**Family with sequence similarity 50 member A (FAM50A) in Sus scrofa**

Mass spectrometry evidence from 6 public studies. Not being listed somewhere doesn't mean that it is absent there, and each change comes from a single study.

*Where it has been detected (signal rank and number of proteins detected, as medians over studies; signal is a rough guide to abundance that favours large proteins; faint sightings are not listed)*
- right ventricle — rank 2500 of 5000 (1 study)
- pancreatic ductal organoids — rank 3500 of 8300 (1 study)
- endometrium — rank 2800 of 5100 (1 study)
- left ventricle — rank 2800 of 5000 (1 study)
- granulosa cells — rank 2800 of 4300 (1 study)
- left atrium — rank 3300 of 5200 (1 study)
- pancreas — rank 3800 of 6500 (2 studies, 3300 to 4200)